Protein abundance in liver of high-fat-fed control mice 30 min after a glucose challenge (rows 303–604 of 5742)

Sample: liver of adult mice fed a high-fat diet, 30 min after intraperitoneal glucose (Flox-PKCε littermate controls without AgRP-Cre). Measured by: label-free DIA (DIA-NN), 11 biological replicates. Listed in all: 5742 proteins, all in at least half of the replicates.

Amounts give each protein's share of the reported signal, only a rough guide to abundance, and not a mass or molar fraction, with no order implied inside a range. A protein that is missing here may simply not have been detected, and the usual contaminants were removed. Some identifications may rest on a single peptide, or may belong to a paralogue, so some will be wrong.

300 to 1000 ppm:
A730089K16Rik (Uncharacterized protein); Aass (Alpha-aminoadipic semialdehyde synthase, mitochondrial) [Q99K67]; Abat (4-aminobutyrate aminotransferase, mitochondrial) [P61922]; Acot13 (Acyl-coenzyme A thioesterase 13) [Q9CQR4]; Acox2 (Peroxisomal acyl-coenzyme A oxidase 2) [Q9QXD1]; Acp1 (Low molecular weight phosphotyrosine protein phosphatase) [Q9D358]; Acsl5 (Long-chain-fatty-acid--CoA ligase 5) [Q8JZR0]; Acta1 (Actin, alpha skeletal muscle) [P68134]; Actn4 (Alpha-actinin-4) [P57780]; Actr3 (Actin-related protein 3) [Q99JY9]; Agmat (Guanidino acid hydrolase, mitochondrial) [A2AS89]; Agxt (Alanine--glyoxylate aminotransferase) [O35423]; Agxt2 (Alanine--glyoxylate aminotransferase 2, mitochondrial) [Q3UEG6]; Aifm1 (Apoptosis-inducing factor 1, mitochondrial) [Q9Z0X1]; Akr1c19.
Alad (Delta-aminolevulinic acid dehydratase) [P10518]; Aldh1a7 (Aldehyde dehydrogenase, cytosolic 1) [O35945]; Aldh1b1 (Aldehyde dehydrogenase X, mitochondrial) [Q9CZS1]; Aox3 (Aldehyde oxidase 3) [G3X982]; Apoc1 (Apolipoprotein C-I) [P34928]; Apoc3 (Apolipoprotein C-III) [P33622]; Arhgdia (Rho GDP-dissociation inhibitor 1) [Q99PT1]; Aspdh (Aspartate dehydrogenase domain-containing protein) [Q9DCQ2]; Atp1a1 (Sodium/potassium-transporting ATPase subunit alpha-1) [Q8VDN2]; Atp1b1 (Sodium/potassium-transporting ATPase subunit beta-1) [P14094]; Atp5mk (ATP synthase F(0) complex subunit k, mitochondrial) [Q78IK2]; Baat (Bile acid-CoA:amino acid N-acyltransferase) [Q91X34]; Bckdha (2-oxoisovalerate dehydrogenase subunit alpha, mitochondrial) [P50136]; Bsg (Basigin) [P18572]; Ca2 (Carbonic anhydrase 2) [P00920].
Canx (Calnexin) [P35564]; Cct3 (T-complex protein 1 subunit gamma) [P80318]; Ces3b (Carboxylesterase 3B) [Q8VCU1]; Chdh (Choline dehydrogenase, mitochondrial) [Q8BJ64]; Cisd1 (CDGSH iron-sulfur domain-containing protein 1) [Q91WS0]; Cmbl (Carboxymethylenebutenolidase homolog) [Q8R1G2]; Coasy (Bifunctional coenzyme A synthase) [Q9DBL7]; Cox6a1 (Cytochrome c oxidase subunit 6A1, mitochondrial) [P43024]; Cpox (Oxygen-dependent coproporphyrinogen-III oxidase, mitochondrial) [P36552]; Cpt1a (Carnitine O-palmitoyltransferase 1, liver isoform) [P97742]; Cpt2 (Carnitine O-palmitoyltransferase 2, mitochondrial) [P52825]; Cryz (Quinone oxidoreductase) [P47199]; Csad (Cysteine sulfinic acid decarboxylase) [Q9DBE0]; Cyb5b (Cytochrome b5 type B) [Q9CQX2]; Cyc1 (Cytochrome c1, heme protein, mitochondrial) [Q9D0M3].
Cycs (Cytochrome c, somatic) [P62897]; Cyp17a1 (Steroid 17-alpha-hydroxylase/17,20 lyase) [P27786]; Cyp1a2 (Cytochrome P450 1A2) [P00186]; Cyp2c29 (Cytochrome P450 2C29) [Q64458]; Cyp2c50 (Cytochrome P450 2C50) [Q91X77]; Cyp2d22; Ddah1 (N(G),N(G)-dimethylarginine dimethylaminohydrolase 1) [Q9CWS0]; Ddost (Dolichyl-diphosphooligosaccharide--protein glycosyltransferase 48 kDa subunit) [O54734]; Decr2 (Peroxisomal 2,4-dienoyl-CoA reductase [(3E)-enoyl-CoA-producing]) [Q9WV68]; Dhdh (Trans-1,2-dihydrobenzene-1,2-diol dehydrogenase) [Q9DBB8]; Dhrs4 (Dehydrogenase/reductase SDR family member 4) [Q99LB2]; Dlat (Dihydrolipoyllysine-residue acetyltransferase component of pyruvate dehydrogenase complex, mitochondrial) [Q8BMF4]; Dpyd (Dihydropyrimidine dehydrogenase [NADP(+)]) [Q8CHR6]; Dync1h1 (Cytoplasmic dynein 1 heavy chain 1) [Q9JHU4]; Ech1 (Delta(3,5)-Delta(2,4)-dienoyl-CoA isomerase, mitochondrial) [O35459].
Echdc2 (Enoyl-CoA hydratase domain-containing protein 2, mitochondrial) [Q3TLP5]; Eef1g (Elongation factor 1-gamma) [Q9D8N0]; Fdx1 (Adrenodoxin, mitochondrial) [P46656]; Fgg (Fibrinogen gamma chain) [Q8VCM7]; Fmo1 (Flavin-containing monooxygenase 1) [P50285]; Fth1 (Ferritin heavy chain) [P09528]; Fxyd1 (Phospholemman) [Q9Z239]; Galm (Galactose mutarotase) [Q8K157]; Gatd3 (Glutamine amidotransferase-like class 1 domain-containing protein 3, mitochondrial) [Q9D172]; Gchfr (GTP cyclohydrolase 1 feedback regulatory protein) [P99025]; Gclc (Glutamate--cysteine ligase catalytic subunit) [P97494]; Gdi2 (Rab GDP dissociation inhibitor beta) [Q61598]; Gm4952 (Glycine N-acyltransferase-like protein) [Q5FW57]; Gss (Glutathione synthetase) [P51855]; Gstk1 (Glutathione S-transferase kappa 1) [Q9DCM2].
Gsto1 (Glutathione S-transferase omega-1) [O09131]; Gstt2 (Glutathione S-transferase theta-2) [Q61133]; Gulo (L-gulonolactone oxidase) [P58710]; Gys2 (Glycogen [starch] synthase, liver) [Q8VCB3]; Hacl1 (2-hydroxyacyl-CoA lyase 1) [Q9QXE0]; Hagh (Hydroxyacylglutathione hydrolase, mitochondrial) [Q99KB8]; Hal (Histidine ammonia-lyase) [P35492]; Hexa (Beta-hexosaminidase subunit alpha) [P29416]; Hibadh (3-hydroxyisobutyrate dehydrogenase, mitochondrial) [Q99L13]; Hibch (3-hydroxyisobutyryl-CoA hydrolase, mitochondrial) [Q8QZS1]; Hint2 (Adenosine 5'-monophosphoramidase HINT2) [Q9D0S9]; Hnrnpd (Heterogeneous nuclear ribonucleoprotein D0) [Q60668]; Hnrnpu (Heterogeneous nuclear ribonucleoprotein U) [Q8VEK3]; Iah1 (Isoamyl acetate-hydrolyzing esterase 1 homolog) [Q9DB29]; Ide (Insulin-degrading enzyme) [Q9JHR7].
Idh2 (Isocitrate dehydrogenase [NADP], mitochondrial) [P54071]; Immt (MICOS complex subunit Mic60) [Q8CAQ8]; Isoc2a (Isochorismatase domain-containing protein 2A) [P85094]; Iyd (Iodotyrosine deiodinase 1) [Q9DCX8]; Keg1 (Glycine N-acyltransferase-like protein Keg1) [Q9DCY0]; Kmo (Kynurenine 3-monooxygenase) [Q91WN4]; Kyat3 (Kynurenine--oxoglutarate transaminase 3) [Q71RI9]; Kynu (Kynureninase) [Q9CXF0]; Lactb2 (Endoribonuclease LACTB2) [Q99KR3]; Lama2 (Laminin subunit alpha-2) [Q60675]; Larp1 (La-related protein 1) [Q6ZQ58]; Lcp1 (Plastin-2) [Q61233]; Ldhd (Probable D-lactate dehydrogenase, mitochondrial) [Q7TNG8]; Lgals1 (Galectin-1) [P16045]; Lipa (Lysosomal acid lipase/cholesteryl ester hydrolase) [Q9Z0M5].
Lman1 (Protein ERGIC-53) [Q9D0F3]; Lypla1 (Acyl-protein thioesterase 1) [P97823]; Marf1 (Meiosis regulator and mRNA stability factor 1) [Q8BJ34]; Mettl26 (Methyltransferase-like 26) [Q9DCS2]; Mettl7b; Mpst (3-mercaptopyruvate sulfurtransferase) [Q99J99]; Mtarc1 (Mitochondrial amidoxime-reducing component 1) [Q9CW42]; Mttp (Microsomal triglyceride transfer protein large subunit) [O08601]; Mvp (Major vault protein) [Q9EQK5]; Myl6 (Myosin light polypeptide 6) [Q60605]; Naca; Nat8f2 (N-acetyltransferase family 8 member 2) [Q8CHQ9]; Naxe (NAD(P)H-hydrate epimerase) [Q8K4Z3]; Ndufa10 (NADH dehydrogenase [ubiquinone] 1 alpha subcomplex subunit 10, mitochondrial) [Q99LC3]; Ndufa13 (NADH dehydrogenase [ubiquinone] 1 alpha subcomplex subunit 13) [Q9ERS2].
Ndufb1 (NADH dehydrogenase [ubiquinone] 1 beta subcomplex subunit 1) [P0DN34]; Ndufb11 (NADH dehydrogenase [ubiquinone] 1 beta subcomplex subunit 11, mitochondrial) [O09111]; Ndufb2 (NADH dehydrogenase [ubiquinone] 1 beta subcomplex subunit 2, mitochondrial) [Q9CPU2]; Ndufb6 (NADH dehydrogenase [ubiquinone] 1 beta subcomplex subunit 6) [Q3UIU2]; Ndufc2 (NADH dehydrogenase [ubiquinone] 1 subunit C2) [Q9CQ54]; Ndufs1 (NADH-ubiquinone oxidoreductase 75 kDa subunit, mitochondrial) [Q91VD9]; Ndufs2 (NADH dehydrogenase [ubiquinone] iron-sulfur protein 2, mitochondrial) [Q91WD5]; Ndufs4 (NADH dehydrogenase [ubiquinone] iron-sulfur protein 4, mitochondrial) [Q9CXZ1]; Ndufs8 (NADH dehydrogenase [ubiquinone] iron-sulfur protein 8, mitochondrial) [Q8K3J1]; Ndufv2 (NADH dehydrogenase [ubiquinone] flavoprotein 2, mitochondrial) [Q9D6J6]; Nit2 (Omega-amidase NIT2) [Q9JHW2]; Nqo2 (Ribosyldihydronicotinamide dehydrogenase [quinone]) [Q9JI75]; Pbld1 (Phenazine biosynthesis-like domain-containing protein 1) [Q9DCG6]; Pcca (Propionyl-CoA carboxylase alpha chain, mitochondrial) [Q91ZA3]; Pccb (Propionyl-CoA carboxylase beta chain, mitochondrial) [Q99MN9].
Pck1 (Phosphoenolpyruvate carboxykinase, cytosolic [GTP]) [Q9Z2V4]; Pcyt2 (Ethanolamine-phosphate cytidylyltransferase) [Q922E4]; Pdhb (Pyruvate dehydrogenase E1 component subunit beta, mitochondrial) [Q9D051]; Pdia4 (Protein disulfide-isomerase A4) [P08003]; Pecr (Peroxisomal trans-2-enoyl-CoA reductase) [Q99MZ7]; Pgls (6-phosphogluconolactonase) [Q9CQ60]; Phb1 (Prohibitin 1) [P67778]; Phb2 (Prohibitin-2) [O35129]; Pnp (Purine nucleoside phosphorylase) [P23492]; Pnpo (Pyridoxine-5'-phosphate oxidase) [Q91XF0]; Pon1 (Serum paraoxonase/arylesterase 1) [P52430]; Pon3 (Serum paraoxonase/lactonase 3) [Q62087]; Por (NADPH--cytochrome P450 reductase) [P37040]; Psma1 (Proteasome subunit alpha type-1) [Q9R1P4]; Psma2 (Proteasome subunit alpha type-2) [P49722].
Psma7 (Proteasome subunit alpha type-7) [Q9Z2U0]; Psmb1 (Proteasome subunit beta type-1) [O09061]; Psmb2 (Proteasome subunit beta type-2) [Q9R1P3]; Psmc1 (26S proteasome regulatory subunit 4) [P62192]; Psme1 (Proteasome activator complex subunit 1) [P97371]; Ptges3 (Prostaglandin E synthase 3) [Q9R0Q7]; Pzp (Pregnancy zone protein) [Q61838]; Qprt (Nicotinate-nucleotide pyrophosphorylase [carboxylating]) [Q91X91]; Rack1 (Small ribosomal subunit protein RACK1) [P68040]; Rdx (Radixin) [P26043]; Rnh1 (Ribonuclease inhibitor) [Q91VI7]; Rpl13 (Large ribosomal subunit protein eL13) [P47963]; Rpl14 (Large ribosomal subunit protein eL14) [Q9CR57]; Rpl15 (Large ribosomal subunit protein eL15) [Q9CZM2]; Rpl17 (Large ribosomal subunit protein uL22) [Q9CPR4].
Rpl18 (Large ribosomal subunit protein eL18) [P35980]; Rpl19 (Large ribosomal subunit protein eL19) [P84099]; Rpl21 (Large ribosomal subunit protein eL21) [O09167]; Rpl23 (Large ribosomal subunit protein uL14) [P62830]; Rpl26 (Large ribosomal subunit protein uL24) [P61255]; Rpl27 (Large ribosomal subunit protein eL27) [P61358]; Rpl28 (Large ribosomal subunit protein eL28) [P41105]; Rpl3 (Large ribosomal subunit protein uL3) [P27659]; Rpl34 (Large ribosomal subunit protein eL34) [Q9D1R9]; Rpl35a (Large ribosomal subunit protein eL33) [O55142]; Rpl5 (Large ribosomal subunit protein uL18) [P47962]; Rpl6 (Large ribosomal subunit protein eL6) [P47911]; Rpl7 (Large ribosomal subunit protein uL30) [P14148]; Rpl7a (Large ribosomal subunit protein eL8) [P12970]; Rpl8 (Large ribosomal subunit protein uL2) [P62918].
Rplp0 (Large ribosomal subunit protein uL10) [P14869]; Rplp2 (Large ribosomal subunit protein P2) [P99027]; Rpn1 (Dolichyl-diphosphooligosaccharide--protein glycosyltransferase subunit 1) [Q91YQ5]; Rpn2 (Dolichyl-diphosphooligosaccharide--protein glycosyltransferase subunit 2) [Q9DBG6]; Rps10 (Small ribosomal subunit protein eS10) [P63325]; Rps15a (Small ribosomal subunit protein uS8) [P62245]; Rps16 (Small ribosomal subunit protein uS9) [P14131]; Rps17 (Small ribosomal subunit protein eS17) [P63276]; Rps19 (Small ribosomal subunit protein eS19) [Q9CZX8]; Rps20 (Small ribosomal subunit protein uS10) [P60867]; Rps23 (Small ribosomal subunit protein uS12) [P62267]; Rps26 (Small ribosomal subunit protein eS26) [P62855]; Rps4x (Small ribosomal subunit protein eS4) [P62702]; Rps5 (Small ribosomal subunit protein uS7) [P97461]; Rps6 (Small ribosomal subunit protein eS6) [P62754].
Sdha (Succinate dehydrogenase [ubiquinone] flavoprotein subunit, mitochondrial) [Q8K2B3]; Sds (L-serine dehydratase/L-threonine deaminase) [Q8VBT2]; Sec14l4 (SEC14-like protein 4) [Q8R0F9]; Sephs2 (Selenide, water dikinase 2) [P97364]; Sepsecs (O-phosphoseryl-tRNA(Sec) selenium transferase) [Q6P6M7]; Serpina3k (Serine protease inhibitor A3K) [P07759]; Sfn (14-3-3 protein sigma) [O70456]; Sfxn1 (Sideroflexin-1) [Q99JR1]; Skp1 (S-phase kinase-associated protein 1) [Q9WTX5]; Slc25a1 (Tricarboxylate transport protein, mitochondrial) [Q8JZU2]; Slc27a5 (Long-chain fatty acid transport protein 5) [Q4LDG0]; Slc9a3r1; Slco1b2 (Solute carrier organic anion transporter family member 1B2) [Q9JJL3]; Snd1 (Staphylococcal nuclease domain-containing protein 1) [Q78PY7]; Ssr4 (Translocon-associated protein subunit delta) [Q62186].
Stard10 (START domain-containing protein 10) [Q9JMD3]; Stip1 (Stress-induced-phosphoprotein 1) [Q60864]; Sucla2 (Succinate--CoA ligase [ADP-forming] subunit beta, mitochondrial) [Q9Z2I9]; Sult1d1 (Sulfotransferase 1 family member D1) [Q3UZZ6]; Sult2a8 (Sulfotransferase 2A8) [Q8BGL3]; Suox (Sulfite oxidase, mitochondrial) [Q8R086]; Taldo1 (Transaldolase) [Q93092]; Tecr (Very-long-chain enoyl-CoA reductase) [Q9CY27]; Tgm2 (Protein-glutamine gamma-glutamyltransferase 2) [P21981]; Tpm3 (Tropomyosin alpha-3 chain) [P21107]; Ttc38 (Tetratricopeptide repeat protein 38) [A3KMP2]; Tubb4b (Tubulin beta-4B chain) [P68372]; Tubb5 (Tubulin beta-5 chain) [P99024]; Ube2n (Ubiquitin-conjugating enzyme E2 N) [P61089]; Ufm1 (Ubiquitin-fold modifier 1) [P61961].
Ugt2a3 (UDP-glucuronosyltransferase 2A3) [Q8BWQ1]; Ugt2b34; Uqcrb (Cytochrome b-c1 complex subunit 7) [Q9D855]; Usp5 (Ubiquitin carboxyl-terminal hydrolase 5) [P56399]; Vapa (Vesicle-associated membrane protein-associated protein A) [Q9WV55]; Vdac1 (Non-selective voltage-gated ion channel VDAC1) [Q60932]; Vim (Vimentin) [P20152]; Ywhae (14-3-3 protein epsilon) [P62259]; Ywhag (14-3-3 protein gamma) [P61982].

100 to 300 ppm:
Acad11 (Acyl-CoA dehydrogenase family member 11) [Q80XL6]; Agl; Amacr (Alpha-methylacyl-CoA racemase) [O09174]; Amdhd1 (Probable imidazolonepropionase) [Q9DBA8]; Anks3 (Ankyrin repeat and SAM domain-containing protein 3) [Q9CZK6]; Anp32a (Acidic leucine-rich nuclear phosphoprotein 32 family member A) [O35381]; Apoa4 (Apolipoprotein A-IV) [P06728]; Asgr1 (Asialoglycoprotein receptor 1) [P34927]; Cdc42 (Cell division control protein 42 homolog) [P60766]; Cdo1 (Cysteine dioxygenase type 1) [P60334]; Ces1c (Carboxylesterase 1C) [P23953]; Ces2e (Pyrethroid hydrolase Ces2e) [Q8BK48]; Cfap65 (Cilia- and flagella-associated protein 65) [Q3V0B4]; Cfl1 (Cofilin-1) [P18760]; Cndp2 (Cytosolic non-specific dipeptidase) [Q9D1A2]; Cnpy2 (Protein canopy homolog 2) [Q9QXT0]; Cox7b (Cytochrome c oxidase subunit 7B, mitochondrial) [P56393]; Dad1 (Dolichyl-diphosphooligosaccharide--protein glycosyltransferase subunit DAD1) [P61804]; Dhfr (Dihydrofolate reductase) [P00375]; Echdc3 (Enoyl-CoA hydratase domain-containing protein 3, mitochondrial) [Q9D7J9]; Eci2 (Enoyl-CoA delta isomerase 2) [Q9WUR2]; Fga (Fibrinogen alpha chain) [E9PV24]; Fkbp2 (Peptidyl-prolyl cis-trans isomerase FKBP2) [P45878]; Ganab (Neutral alpha-glucosidase AB) [Q8BHN3]; Gclm (Glutamate--cysteine ligase regulatory subunit) [O09172].
Gfm1 (Elongation factor G, mitochondrial) [Q8K0D5]; Glrx5 (Glutaredoxin-related protein 5, mitochondrial) [Q80Y14]; Grpel1 (GrpE protein homolog 1, mitochondrial) [Q99LP6]; Hnrnpab (Heterogeneous nuclear ribonucleoprotein A/B) [Q99020]; Hpx (Hemopexin) [Q91X72]; Hsd17b12 (Very-long-chain 3-oxoacyl-CoA reductase) [O70503]; Hspa4 (Heat shock 70 kDa protein 4) [Q61316]; Iqgap2 (Ras GTPase-activating-like protein IQGAP2) [Q3UQ44]; Isoc1 (Isochorismatase domain-containing protein 1) [Q91V64]; Lamp2 (Lysosome-associated membrane glycoprotein 2) [P17047]; Lgals9 (Galectin-9) [O08573]; Lman2 (Vesicular integral-membrane protein VIP36) [Q9DBH5]; Lonp1 (Lon protease homolog, mitochondrial) [Q8CGK3]; Mmut (Methylmalonyl-CoA mutase, mitochondrial) [P16332]; Mpc2 (Mitochondrial pyruvate carrier 2) [Q9D023]; Mtch2 (Mitochondrial carrier homolog 2) [Q791V5]; Mug1 (Murinoglobulin-1) [P28665]; Nat2 (Arylamine N-acetyltransferase 2) [P50295]; Ncl (Nucleolin) [P09405]; Ndufa2 (NADH dehydrogenase [ubiquinone] 1 alpha subcomplex subunit 2) [Q9CQ75]; Ndufs7 (NADH dehydrogenase [ubiquinone] iron-sulfur protein 7, mitochondrial) [Q9DC70]; Ndufv1 (NADH dehydrogenase [ubiquinone] flavoprotein 1, mitochondrial) [Q91YT0]; Ndufv3 (NADH dehydrogenase [ubiquinone] flavoprotein 3, mitochondrial) [Q8BK30]; Nme1 (Nucleoside diphosphate kinase A) [P15532]; Phyh (Phytanoyl-CoA dioxygenase, peroxisomal) [O35386].
Plin2 (Perilipin-2) [P43883]; Psma3 (Proteasome subunit alpha type-3) [O70435]; Psma6 (Proteasome subunit alpha type-6) [Q9QUM9]; Pxmp2 (Peroxisomal membrane protein 2) [P42925]; Pxmp4 (Peroxisomal membrane protein 4) [Q9JJW0]; Rpl36 (Large ribosomal subunit protein eL36) [P47964]; Rrbp1 (Ribosome-binding protein 1) [Q99PL5]; Sdhc (Succinate dehydrogenase cytochrome b560 subunit, mitochondrial) [Q9CZB0]; Serpina1b (Alpha-1-antitrypsin 1-2) [P22599]; Slc38a3 (Sodium-coupled neutral amino acid transporter 3) [Q9DCP2]; Tpmt (Thiopurine S-methyltransferase) [O55060]; Ttpa (Alpha-tocopherol transfer protein) [Q8BWP5]; Txnl1 (Thioredoxin-like protein 1) [Q8CDN6]; Ube2l3 (Ubiquitin-conjugating enzyme E2 L3) [P68037]; Ugt3a2 (UDP-glucuronosyltransferase 3A2) [Q8JZZ0]; Uqcr11 (Cytochrome b-c1 complex subunit 10) [Q9CPX8]; Wbp2 (WW domain-binding protein 2) [P97765]; Xylb (Xylulose kinase) [Q3TNA1].